Lsm10 U7 snRNA-associated Sm-like protein LSm10 in Mus musculus

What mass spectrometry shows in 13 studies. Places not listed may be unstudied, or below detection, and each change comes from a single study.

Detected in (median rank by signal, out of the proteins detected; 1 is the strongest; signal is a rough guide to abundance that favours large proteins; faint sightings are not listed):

- neural progenitor cells; no. 1800 of 6300 (1 study)
- CD4+ T cells; no. 3700 of 6100 (1 study)
- microglia; no. 4500 of 8300 (2 studies)
- CD8+ T cells; no. 4400 of 6900 (2 studies, 4400 to 4500)
- ML-1 cells; no. 4800 of 7000 (1 study)
- spinal cord macrophages; no. 5400 of 8400 (1 study)
- primary neurons; no. 5700 of 9200 (1 study)
- blood progenitor cells; no. 5500 of 8300 (1 study)
- BV-2 cells; no. 5500 of 8100 (1 study)

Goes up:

- LPS + IL-4 stimulation vs naive [primary B cells from mouse lymph nodes, activated in culture]: 3.6x (n=3)

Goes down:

- 50 nM rapamycin (40 h) vs DMSO in Ctu1 knockout cells [mouse EPP2 pancreatic cancer cells with doxycycline-induced Cas9]: 1.6x (n=5)
- 4F mini-oocytes (day 21) vs in vivo fully grown oocytes [oocyte-like cells (mini-oocytes) induced in culture from mouse embryonic stem cells vs fully grown oocytes collected from ovaries of mice]: 5.5x (n=3)
- 8F mini-oocytes (day 21) vs in vivo fully grown oocytes [oocyte-like cells (mini-oocytes) induced in culture from mouse embryonic stem cells vs fully grown oocytes collected from ovaries of mice]: 4.1x (n=3)